# ADAM15, Disintegrin and metalloproteinase domain-containing protein 15, Homo sapiens

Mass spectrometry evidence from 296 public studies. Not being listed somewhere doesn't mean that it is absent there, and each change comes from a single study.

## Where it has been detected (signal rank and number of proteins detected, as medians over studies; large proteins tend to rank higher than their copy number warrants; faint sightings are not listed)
- tumor pericytes; rank 520 of 5600 (1 study)
- lung microvascular endothelial cells; rank 590 of 4600 (1 study)
- sweat; rank 330 of 920 (2 studies, 320 to 340)
- nucleus pulposus; rank 390 of 830 (1 study)
- skull bone marrow; rank 1200 of 4300 (1 study)
- amniotic fluid; rank 790 of 1800 (1 study)
- EBC-1 cells; rank 1700 of 7100 (1 study)
- liver sinusoidal endothelial cells; rank 1800 of 6800 (1 study)
- N/TERT-1 keratinocytes; rank 1800 of 6900 (1 study)
- lung endothelial cells; rank 2100 of 8500 (1 study)
- kidney endothelial cells; rank 2100 of 8500 (1 study)
- cerebrospinal fluid; rank 880 of 1400 (2 studies, 810 to 950)
- cardiac endothelial cells; rank 2200 of 8400 (1 study)
- endothelial colony forming cells; rank 2400 of 8300 (1 study)
- brain microvascular endothelial cells; rank 1800 of 4900 (5 studies, 1700 to 2200)
- prostate cancer cells; rank 2000 of 5800 (2 studies, 1000 to 3000)
- pericytes (Homo sapiens with Human immunodeficiency virus 1 with Severe acute respiratory syndrome coronavirus 2); rank 2100 of 6500 (1 study)
- pericytes (Homo sapiens with Severe acute respiratory syndrome coronavirus 2); rank 2100 of 6500 (1 study)
- coronary artery endothelial cells; rank 1700 of 3900 (2 studies, 1600 to 1800)
- aortic endothelial cells; rank 2100 of 6100 (2 studies, 1700 to 2600)
- tear fluid; rank 1300 of 2400 (3 studies, 920 to 1800)
- endothelial cells; rank 1800 of 4300 (1 study)
- jejunal enteroids; rank 2300 of 6700 (1 study)
- brain endothelial cells; rank 2600 of 8500 (1 study)
- HT-29 cells; rank 2600 of 8300 (4 studies, 910 to 5900)
- bile duct; rank 2000 of 4600 (1 study)
- OE33 cells; rank 2200 of 5500 (1 study)
- SU.86.86 cells; rank 2700 of 7900 (1 study)
- pericytes; rank 2400 of 6500 (1 study)
- OV231 cells; rank 2600 of 7200 (1 study)
- mesenchymal stem cells; rank 2600 of 6800 (1 study)
- keratinocytes; rank 2000 of 4300 (1 study)
- OECM-1 cells; rank 2600 of 6700 (1 study)
- HUVEC; rank 2900 of 8500 (3 studies, 2700 to 4500)
- blood outgrowth endothelial cells; rank 2900 of 8300 (1 study)
- LNCaP cells; rank 2500 of 6100 (6 studies, 1200 to 3400)
- MDA-MB-468 cells; rank 3300 of 11000 (1 study)
- internal thoracic artery endothelial cells; rank 1800 of 3000 (1 study)
- T47D cells; rank 2500 of 5900 (3 studies, 2200 to 3600)
- liver endothelial cells; rank 3100 of 8400 (1 study)
- MCF10A cells; rank 2800 of 6800 (6 studies, 1700 to 3900)
- LS180 cells; rank 3700 of 11000 (1 study)
- KBM-7 cells; rank 3100 of 7500 (1 study)
- HCT116 cells; rank 3100 of 7200 (13 studies, middle half 2900 to 3600)
- PC-3 cells; rank 3000 of 6600 (8 studies, middle half 2000 to 3500)
- BT-20 cells; rank 3300 of 8100 (1 study)
- MCF7 and T47D cells; rank 3100 of 7400 (1 study)
- TT cells; rank 3300 of 8100 (1 study)
- gastric cancer cell lines; rank 3200 of 7500 (1 study)
- LS1034 cells; rank 3300 of 7900 (1 study)
- H441 cells; rank 3200 of 7600 (3 studies, 1800 to 3600)
- bone marrow mesenchymal stem cells; rank 2300 of 4000 (1 study)
- germinal vesicle oocytes; rank 2900 of 6000 (1 study)
- HCCLM3 cells; rank 2800 of 5800 (1 study)
- ARPE-19 cells; rank 3400 of 8300 (1 study)
- 22Rv1 cells; rank 2800 of 5600 (6 studies, 1200 to 4900)
- placenta barrier model; rank 3200 of 7000 (1 study)
- skeletal muscle fibers; rank 2200 of 3200 (1 study)
- enteroids; rank 3000 of 6300 (1 study)
- valve interstitial cells; rank 3300 of 7600 (1 study)
- BeWo b30 cells; rank 2200 of 3300 (1 study)
- thoracic aorta; rank 3200 of 6800 (1 study)
- LX-2 cells; rank 3300 of 7300 (2 studies, 3300 to 3400)
- bronchial epithelial cells; rank 2600 of 4600 (2 studies, 2300 to 2900)
- RPMI-8226 cells; rank 3100 of 6200 (2 studies, 2600 to 3500)
- MCF-7 cells; rank 3400 of 7400 (11 studies, middle half 2900 to 3800)
- MDA-MB-231 cells; rank 3300 of 6800 (10 studies, middle half 3000 to 4000)
- breast tumor; rank 2900 of 5400 (2 studies, 1900 to 3900)
- ovarian clear cell carcinoma cells; rank 3100 of 6100 (1 study)
- LNCaP AI cells; rank 3300 of 6700 (1 study)
- 1321N1 cells; rank 4300 of 11000 (1 study)
- carotid atherosclerotic plaque; rank 2700 of 4400 (1 study)
- SCC13 cells; rank 2700 of 4400 (1 study)
- bronchial epithelial cells (Homo sapiens with Severe acute respiratory syndrome-related coronavirus); rank 3100 of 5400 (1 study)
- iPSC-derived astrocytes; rank 3500 of 6900 (2 studies, 2200 to 4700)
- NCI-H929 cells; rank 3900 of 8500 (1 study)
- OVCAR-3 cells; rank 3900 of 8700 (2 studies, 3400 to 4500)
- bronchial epithelial cells (Homo sapiens with Severe acute respiratory syndrome coronavirus 2); rank 3100 of 5400 (1 study)
- glioblastoma cells; rank 3600 of 7200 (1 study)
- GP2d cells; rank 3400 of 6200 (1 study)
- NCI-H1568 cells; rank 3700 of 7200 (1 study)
- umbilical vein endothelial cells; rank 3300 of 5900 (3 studies, 3300 to 3600)
- esophagus; rank 3400 of 6000 (1 study)
- skin organoid epidermis; rank 3700 of 7100 (1 study)
- skin; rank 3200 of 5400 (1 study)
- limbal epithelial stem cells; rank 2800 of 4100 (1 study)
- cultured breast cell line; rank 3700 of 6900 (1 study)
- cultured cancer cells; rank 4100 of 8300 (1 study)
- DU145 cells; rank 3500 of 6200 (2 studies, 3000 to 4000)
- intestinal organoid monolayers (Homo sapiens with microbial community); rank 3600 of 6300 (1 study)
- RKO cells; rank 3800 of 7100 (2 studies, 3400 to 4300)
- Flp-In T-REx 293 cells; rank 4200 of 8300 (1 study)
- cervical squamous cell carcinoma cells; rank 3700 of 6300 (1 study)
- NCI-H660 cells; rank 4500 of 9500 (1 study)
- AGS cells; rank 3800 of 6500 (2 studies, 3200 to 4300)
- SaOS-2 cells; rank 3900 of 7000 (1 study)
- RCC4 cells; rank 3700 of 6300 (1 study)
- HAP1 cells; rank 4000 of 7100 (6 studies, 2200 to 4800)
- intestinal epithelial cell monolayers; rank 3500 of 5500 (1 study)
- organotypic epidermis; rank 3900 of 6700 (1 study)
- HBEC3-KT cells; rank 3200 of 4600 (1 study)
- DLD-1 cells; rank 4500 of 8900 (3 studies, 3100 to 5800)
- PEO1 cells; rank 3800 of 6300 (1 study)
- EA.hy926 cells; rank 4200 of 7900 (2 studies, 3700 to 4800)
- hTERT RPE-1 cells; rank 4300 of 7800 (2 studies, 3000 to 5500)
- proximal tubular epithelial cells; rank 3900 of 6400 (1 study)
- HT-1080 cells; rank 4600 of 8500 (2 studies, 4400 to 4700)
- JJN-3 cells; rank 4600 of 8400 (1 study)
- SK-N-BE(2) cells; rank 4300 of 7600 (1 study)
- skull; rank 3600 of 5100 (1 study)
- HaCaT cells; rank 4800 of 9000 (2 studies, 4600 to 5000)
- MFM223 and MDA-MB-231 cells; rank 4200 of 6900 (1 study)
- KM12C cells; rank 4200 of 6800 (1 study)
- Huh7 cells; rank 4400 of 7400 (5 studies, 3600 to 6600)
- A375 cells; rank 4300 of 6800 (3 studies, 420 to 5400)
- mesangial cells; rank 4400 of 6800 (1 study)
- U251 cells; rank 4300 of 6600 (2 studies, 3500 to 5200)
- BT-549 cells; rank 4500 of 7200 (2 studies, 3900 to 5200)
- HEK293 cells; rank 4600 of 7400 (12 studies, middle half 4100 to 4900)
- MIA PaCa-2 cells; rank 4500 of 7000 (3 studies, 3400 to 5600)
- KYSE-270 cells; rank 4900 of 8300 (1 study)
- PANC-1 cells; rank 4900 of 8400 (1 study)
- A431 cells; rank 4800 of 8000 (2 studies, 4600 to 5000)
- colon organoids; rank 4700 of 7500 (1 study)
- MEG-01 cells; rank 4700 of 7400 (1 study)
- A549 cells (Homo sapiens with Influenza A virus); rank 5000 of 8600 (1 study)
- SW480 cells; rank 4700 of 7400 (6 studies, 2200 to 5500)
- NCI-H1975 cells; rank 4900 of 7900 (1 study)
- A549 cells; rank 5200 of 8800 (2 studies, 4000 to 6300)
- GSC456 glioblastoma stem cells; rank 4700 of 7000 (1 study)
- dermal microvascular endothelial cells; rank 4500 of 6500 (1 study)
- SNU-C5 cells (Homo sapiens with Escherichia coli); rank 5300 of 9100 (1 study)
- SNU-C5 cells; rank 5000 of 8000 (1 study)
- iPSC-derived retinal pigment epithelium; rank 4900 of 7600 (1 study)
- melanoma cells; rank 4900 of 7400 (1 study)
- cancer cell lines; rank 4900 of 7300 (1 study)
- A-498 cells; rank 5000 of 7400 (1 study)
- OV81.2 cells; rank 4900 of 7200 (1 study)
- SK-MEL-28 cells; rank 6000 of 11000 (1 study)
- lung; rank 5800 of 9800 (2 studies, 4600 to 6900)
- prostate cancer organoids; rank 4900 of 7100 (1 study)
- MV4-11 cells; rank 5300 of 8100 (2 studies, 4400 to 6200)
- foreskin fibroblasts; rank 5000 of 7200 (1 study)
- SW620 cells; rank 5100 of 7300 (2 studies, 4700 to 5400)
- MM.1S cells; rank 5500 of 8300 (1 study)
- kidney tubular epithelial cells; rank 5800 of 9200 (1 study)
- SW1463 cells; rank 5600 of 8600 (1 study)
- glioma stem cells; rank 5700 of 8500 (2 studies, 4600 to 6700)
- COR-L24 cells; rank 5700 of 8500 (1 study)
- D283 Med cells; rank 6100 of 9600 (1 study)
- SH-SY5Y cells; rank 5800 of 8700 (5 studies, 2000 to 6200)
- ovarian tumor; rank 6000 of 8900 (1 study)
- HEK293T cells; rank 6500 of 9600 (3 studies, 4000 to 7000)
- Merkel cell carcinoma xenograft tumor (Homo sapiens with Mus musculus); rank 7400 of 11000 (1 study)

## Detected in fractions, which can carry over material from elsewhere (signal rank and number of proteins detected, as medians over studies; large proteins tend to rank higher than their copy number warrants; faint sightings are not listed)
- colorectal cancer organoids, culture medium; rank 180 of 3700 (1 study)
- HaCaT cells, cell surface; rank 130 of 1100 (1 study)
- THP-1 cells, cell surface; rank 130 of 540 (1 study)
- T128 cells, cell surface; rank 300 of 2800 (1 study)
- MIA PaCa-2 cells, cell surface; rank 220 of 1300 (1 study)
- PANC-1 cells, cell surface; rank 230 of 1400 (1 study)
- N/TERT keratinocytes, cell surface; rank 360 of 2800 (1 study)
- T-47D cells, extracellular vesicles; rank 190 of 690 (1 study)
- MDA-MB-231 cells, extracellular vesicles; rank 320 of 1800 (1 study)
- OVCAR-8 cells, cell surface; rank 290 of 1300 (1 study)
- RPMI 8226 cells, cell surface; rank 450 of 2900 (2 studies, 390 to 500)
- LNCaP cells, extracellular vesicles; rank 520 of 3800 (1 study)
- pancreatic stellate cells, cell surface; rank 380 of 1800 (1 study)
- SH-SY5Y cells, cell surface; rank 540 of 2300 (1 study)
- PC-3 cells, membranes; rank 840 of 4600 (1 study)
- skin, amyloid fibril extract; rank 550 of 1900 (1 study)
- LS1034 cells, culture medium; rank 1000 of 5700 (1 study)
- HEK293T cells, extracellular vesicles; rank 720 of 2500 (1 study)
- plasma cells, cell surface; rank 890 of 3500 (1 study)
- HBEC34-KT cells, culture medium; rank 1200 of 5000 (1 study)
- pancreatic cancer cell lines, cell surface; rank 1000 of 3600 (1 study)

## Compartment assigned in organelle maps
- plasma membrane; U2OS cells, SGBS adipocytes, A549 cells

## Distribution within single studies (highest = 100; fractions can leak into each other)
- biliary tract cancer cell lines 100, prostate cancer cell lines 75, breast cancer cell lines 39, stomach cancer cell lines 38, down to haematopoietic and lymphoid cancer cell lines 16
- HBMEC/ciB cells plasma membrane 100, HBMEC/ciB cells crude membranes 62, hCMEC/D3 cells plasma membrane 20, hCMEC/D3 cells crude membranes 14
- HCC70 cells 100, HCC1954 cells 97, LCC2 cells 56, MCF7 cells 54, down to HCC1187 cells 39
- T47D cells 100, BT-20 cells 49, MCF7 cells 48, HCC1143 cells 46, down to HCC1419 cells 28
- liver sinusoidal endothelial cells 100, hepatic stellate cells 10, Kupffer cells 4
- HT-29 cells 100, RKO cells 88, induced pluripotent stem cells 28
- TOM-1 cells cell surface 100, RS4;11 cells cell surface 49, SEM cells cell surface 47, REH cells cell surface 35, down to EBV B lymphoblastoid cells cell surface 4
- ALL-PO cells 100, NALL-1 cells 97, TANOUE cells 91, Kasumi-10 cells 75, down to COG-LL-332h cells 19
- SU.86.86 cells 100, TT cells 69, KYSE-270 cells 23, COR-L24 cells 18
- NCI-H1437 cells culture medium 100, NCI-H1975 cells culture medium 23, NCI-H23 cells culture medium 8
- fractions of neural stem cells: nucleus 100, whole 64, cytosol 46
- fractions of HEK293T cells: REEP5-positive ER membrane vesicles 100, microsomes 24, whole 13
- fractions of MDA-MB-231 cells: motile vesicles 100, blebbisomes 47, large extracellular vesicles 36, small extracellular vesicles 21

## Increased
- human 22Rv1 prostate cancer cells vs human RWPE-1 benign prostate epithelial cells; 22Rv1 prostate cancer cells vs benign RWPE-1 cells, both in MEM: 1.7x (n=3)
- human A673 Ewing sarcoma cells with doxycycline-inducible EWSR1-FLI1 shRNA; doxycycline-induced EWSR1-FLI1 knockdown vs untreated: 2.5x (n=3)
- human EW-7 Ewing sarcoma cells with doxycycline-inducible EWSR1-FLI1 shRNA; doxycycline-induced EWSR1-FLI1 knockdown vs untreated: 1.6x (n=3)
- human HEK293T cells; cPDS vs untreated: 1.9x (n=5)
- human HepG2 cells; simvastatin (25 µM, 48 h) vs vehicle control: 2.1x (n=3, technical repeats)
- H9 human embryonic stem cells differentiating into induced neurons by NGN2 induction; day 2 vs day 0 of neuronal differentiation: 1.4x (n=2)
- human induced pluripotent stem cells differentiated into keratinocytes in culture; day 17 of differentiation vs day 0: 1.8x (n=5)
- human K029A melanoma cells; chronic BRAF-inhibitor resistant vs parental, both DMSO-treated: 1.7x (n=3)
- human LM3 hepatocellular carcinoma cells; MALAT1 knockdown vs negative control: 1.6x (n=3)
- human LNCaP prostate cancer cells vs human RWPE-1 benign prostate epithelial cells; LNCaP prostate cancer cells vs benign RWPE-1 cells, both in MEM: 1.8x (n=3)
- human MDA-MB-231 breast cancer cells; palbociclib (7 days) vs DMSO, in serum-containing medium: 1.5x (n=2)
- human MDA-MB-231 breast cancer cells; palbociclib (7 days) vs DMSO, serum-free medium for the last 24 h: 1.5x (n=3)
- human MHH-ES-1 Ewing sarcoma cells with doxycycline-inducible EWSR1-FLI1 shRNA; doxycycline-induced EWSR1-FLI1 knockdown vs untreated: 1.9x (n=3)
- human OCI-Ly18 diffuse large B cell lymphoma cells; DOT1L inhibitor plus EZH2 inhibitor vs DMSO: 3x (n=4)
- conditioned medium of human pancreatic stellate cells; crenolanib vs PDGFB: 1.5x (n=3)
- human PaTu-8988T pancreatic cancer cells; 5 uM brequinar (24 h) vs DMSO: 1.3x (n=3)
- human PC3 prostate cancer cells vs human RWPE-1 benign prostate epithelial cells; PC3 prostate cancer cells vs benign RWPE-1 cells, both in MEM: 1.9x (n=3)
- human PC-3 prostate cancer cells; β-boswellic acid (50 µM, 48 h) vs untreated: 1.6x (n=3)
- human RD-ES Ewing sarcoma cells with doxycycline-inducible EWSR1-FLI1 shRNA; doxycycline-induced EWSR1-FLI1 knockdown vs untreated: 2.8x (n=3)
- human ReNcell neural stem cells differentiated into neurons; day 18 vs day 0 of neuronal induction, 2D culture: 1.6x (n=2)
- human ReNcell neural stem cells differentiated into neurons; day 18 vs day 0 of neuronal induction, 3D culture: 1.6x (n=2)
- primary human retinal endothelial cells; miR-143 mimic vs scrambled control miRNA: 1.6x (n=4)
- human SH-SY5Y neuroblastoma cells; differentiation for 10 days vs undifferentiated, wild type: 1.5x (n=3)
- human naive pluripotent stem cells differentiated in 2D culture toward trophectoderm; 2% DMSO vs N2B27 medium without DMSO: 1.7x
- human umbilical vein endothelial cells (HUVEC) cultured under flow or static conditions; laminar shear stress vs static: 3.8x (n=4)
- human umbilical vein endothelial cells (HUVEC) cultured under flow or static conditions; laminar vs oscillatory shear stress: 3.5x (n=4)
- human VCaP prostate cancer cells after 2 days in hormone-deprived medium; 1 nM R1881 for 14 h vs DMSO: 1.9x (n=3)

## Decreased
- human 22Rv1 prostate cancer cells; PeS-9 (4 µM, 48 h) vs DMSO vehicle: 1.6x (n=3)
- adrenal gland tissue from children; adrenocortical tumour vs normal adrenal tissue: 4.4x (n=32)
- human acute myeloid leukaemia cells; TGS1 knockdown vs control shRNA: 1.8x (n=3)
- concentrated conditioned medium of human bone marrow-derived multipotent stromal cells cultured in serum-free medium; CHIR99021 plus IFN-gamma vs IFN-gamma alone: 1.8x (n=4)
- human BT-549 breast cancer cells vs human MCF-10A breast epithelial cells; BT-549 triple-negative breast cancer cells vs non-tumorigenic MCF-10A cells: 5.7x (n=9)
- human Calu-3 cells; SARS-CoV-2 infection (24 h) vs mock: 2.5x (n=3)
- cultured human cells; FBL knockdown vs scrambled control, 96 h: 1.7x (n=3)
- human HCC827 lung adenocarcinoma cells; gefitinib-resistant HCC827/GR vs parental HCC827: 1.8x (n=3)
- human HCCLM3 hepatocellular carcinoma cells; TGFB1 (10 ng/mL, 48 h) vs untreated: 1.8x (n=3)
- human HCT116 colon cancer cells; 40 µM berberine vs DMSO control: quantified only in control (n=3, technical repeats)
- left ventricular myocardium of adult women; non-peripartum cardiomyopathy vs healthy donors: 1.3x (n=4)
- human HEK293 cells; COX6B1 knockout vs wild type: 1.6x (n=3)
- human HEK293T cells; miR-34a vs negative control siRNA: 1.3x (n=5)
- human HL-60 acute myeloid leukemia cells; venetoclax-azacitidine resistant subline vs parental: 2.6x (n=4)
- human IMR90 lung fibroblasts; replicative senescence vs proliferative cells: 1.6x (n=4)
- induced hepatocytes differentiated from human iPSCs in culture vs human induced pluripotent stem cells; induced hepatocytes vs iPSCs, both control: quantified only in iPSC control (n=5)
- H9 human embryonic stem cells differentiating into induced neurons by NGN2 induction; day 12 vs day 0 of neuronal differentiation: 1.3x (n=2)
- human induced pluripotent stem cells 201B7 vs human dermal fibroblasts HDF1388 in culture; iPSC 201B7 vs parental dermal fibroblasts: 1.9x (n=3)
- human jejunal enteroids derived from adult stem cells; apical-out suspension culture vs Matrigel culture, both in differentiation medium for 6 days: 4.7x (n=4)
- human LNCaP cells; compound T (48 h) vs DMSO: 1.5x (n=3)
- human MCF10A cells; TGF-β1 (10 days) vs untreated: 1.5x (n=2)
- human MCF7 breast cancer cells; long-term estrogen-deprived (LTED) vs parental, both serum-starved and unstimulated: 4x (n=3)
- human MCF7 breast cancer cells; long-term estrogen-deprived (LTED) cells in their own estrogen-free medium vs parental cells in normal medium: 1.9x (n=3)
- human MCF7 breast cancer cells; long-term estrogen deprivation vs parental regular medium: 2.2x (n=3)
- human MDA-MB-231 breast cancer cells vs human MCF-10A breast epithelial cells; MDA-MB-231 triple-negative breast cancer cells vs non-tumorigenic MCF-10A cells: 6x (n=9)
- human MM.1S multiple myeloma cells; palbociclib (24 h) vs DMSO: 1.4x (n=2)
- human MM.1S multiple myeloma cells; YKL-06-102 (24 h) vs DMSO: 1.3x (n=2)
- in vitro polarized macrophages derived from blood monocytes of healthy donors; M1 polarization (LPS + IFN-gamma) vs M2 polarization (IL-4 + IL-13): quantified only in M2 macrophages (n=3)
- human NCI-H1944 lung adenocarcinoma cells; IFN-γ (48 h) vs no IFN-γ, both with negative control siRNA: 1.3x (n=3)
- human PaTu-8902 pancreatic cancer cells; 5 uM brequinar (7 days) vs DMSO: 1.7x (n=3)
- human PC3 cells; compound T (48 h) vs DMSO: 1.9x (n=3)
- human RWPE-1 benign prostate epithelial cells; KSFM vs MEM culture medium in RWPE-1 cells: 1.7x (n=3)
- in vitro differentiated human SGBS adipocytes; rosiglitazone vs DMSO (8 days): 2.6x (n=3)
- in vitro differentiated human SGBS adipocytes; 10 µM TBBPA vs DMSO (8 days): 1.6x (n=4)
- in vitro differentiated human SGBS adipocytes; 10 µM TBBPS vs DMSO (8 days): 2x (n=4)
- in vitro differentiated human SGBS adipocytes; 10 µM TCBPS vs DMSO (8 days): 1.8x (n=4)
- human SKBR3 cells; 10-fold excess cysteine vs complete medium (24 h): 2x (n=3)
- human SW1222 colorectal cancer cells; acidic pH 6.4 vs pH 7.4, both in hypoxia: 2.1x (n=3)
- human THP-1 cells; Semliki Forest virus infection vs mock: 1.8x (n=4)
- human U1 promonocytic cells latently infected with HIV-1; prostratin vs untreated: 1.7x (n=3)
- human U1 promonocytic cells latently infected with HIV-1; DON vs untreated: 1.4x (n=3)
- human U1 promonocytic cells latently infected with HIV-1; DON plus prostratin vs untreated: 1.5x (n=3)
- human U251 glioblastoma cells under continuous temozolomide treatment; temozolomide for 6 days vs untreated: 2x (n=5)
- human U251 glioblastoma cells under continuous temozolomide treatment; temozolomide for 10 days vs untreated: 1.7x (n=5)
- human U937 promonocytic cells; DON plus prostratin vs untreated: 1.3x (n=3)
- human UM-Chor1 chordoma cells expressing Cas9; TBXT-inhibiting DARPin D4 vs control DARPin E3_5, both with non-targeting sgRNA: 1.7x (n=3)
- human UM-Chor1 chordoma cells expressing Cas9; TBXT-inhibiting DARPin D4 vs control DARPin E3_5, both with IGFBP3 knockout: 1.6x (n=3)
- tissue-engineered human veins; reconditioning with whole blood vs decellularized: 1.4x (n=15)

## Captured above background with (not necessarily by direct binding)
- anti-HA pull-downs from human A549 cells constitutively expressing HA-tagged proteins; HA-calnexin pull-down vs HA tag alone, mock-infected: quantified only in CNX mock (n=4)
- anti-FLAG pull-downs from human cells expressing FLAG-tagged constructs; RP11-433J24.5 microprotein pull-down vs FLAG control: quantified only in RP11-433J24.5 bait (n=3)
- streptavidin pull-downs from sucrose-gradient fractions of human cells expressing MyrPalm-BirA*; biotin vs no biotin in MyrPalm-BirA* cells: quantified only in MyrPalm plus biotin (n=3)
- streptavidin pull-downs from sucrose-gradient fractions of human cells expressing MyrPalm-BirA* vs streptavidin pull-downs from sucrose-gradient fractions of human cells expressing BirA*; MyrPalm-BirA* with biotin vs non-targeted BirA*: quantified only in MyrPalm plus biotin (n=2)
- co-immunoprecipitates from transfected human cells; IL-23alpha co-IP vs empty vector, both UV-irradiated: quantified only in IL-23alpha wt UV (n=3)
- anti-HA immunoprecipitates from human HEK293 cells stably expressing GFP or HA-tagged mouse iRhom2; wild-type iRhom2-3xHA pull-down vs GFP control: quantified only in wild-type iRhom2 (n=3)
- anti-FLAG pull-downs from human Flp-In T-REx HEK293 cells inducibly expressing V5-FLAG-tagged GCase or empty vector; E326K GCase pull-down vs empty vector control: 5.4x (n=2)
- anti-FLAG pull-downs from human Flp-In T-REx HEK293 cells inducibly expressing V5-FLAG-tagged GCase or empty vector; L444P GCase pull-down vs empty vector control: 5.8x (n=2)
- cell surface of human 293T cells; biotinylated glycoproteins vs non-biotinylated background, parental cells: 130x (n=4)
- cell surface of human 293T cells; biotinylated glycoproteins vs non-biotinylated background, TECPR2 mutant cells: 64x (n=4)
- streptavidin pull-downs of APEX2-biotinylated proteins from human HEK293T cells; lysosomal APEX2 (LAMP1) vs cytosolic APEX2 (NES): 3.1x (n=3)
- streptavidin pull-downs from ER membrane fractions of human HEK293T cells treated with oleic acid; TurboID-TMEM120A vs TurboID-NES: 8.9x (n=3)
- streptavidin pull-downs from patient-derived glioblastoma culture U3047MG; endocytosed biotinylated capture vs control capture, hypoxia: 14x (n=3)

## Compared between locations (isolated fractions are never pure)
- cortical brain tissue of healthy adult humans; isolated cerebral vessels vs bulk cortical tissue: 3x higher (n=4)
- Homo sapiens; cultured fibroblasts vs cultured keratinocytes: 14x lower (n=5)
- conditioned medium of human DiFi colorectal cancer cells grown in a 3D hollow-fiber bioreactor; non-vesicular fraction vs small EVs: quantified only in Small EVs (n=4)
- Homo sapiens HBMEC/ciB cells; plasma membrane vs crude membrane in HBMEC/ciB cells: 1.6x higher (n=3)
- Homo sapiens plasma membrane; HBMEC/ciB vs hCMEC/D3 plasma membrane: 5.1x higher (n=3)
- Homo sapiens; immortalized HCMEC/D3 cells vs primary HBMVEC: 3.5x lower (n=3)
- human HEK293T cells expressing cleavable epitope-tagged REEP5; microsomes vs cell lysate: 1.7x higher (n=3)
- Homo sapiens; HT-29 cells vs iPSCs: 3.7x higher (n=3)
- extracellular vesicles from human MDA-MB-231 breast cancer cells; MoVes vs small EVs: 4.8x higher (n=3)
- human neural stem cells; nucleus vs whole cell input: 1.6x higher (n=4)
- human neural stem cells; nucleus vs cytosol: 2.2x higher (n=4)
- Homo sapiens; RKO cells vs iPSCs: 3.2x higher (n=3)
- Homo sapiens cell surface; RS4;11 B-ALL cells vs EBV B lymphoblastoid cells: 11x higher (n=3)
- Homo sapiens; skull vs pelvis: 1.9x higher (n=15)
- Homo sapiens; skull vs vertebra: 1.6x higher (n=15)

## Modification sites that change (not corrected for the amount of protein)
- S762 phosphorylation (Q13444): human BT-474 cells; 10% serum (10 min) vs untreated: 20x lower (n=4)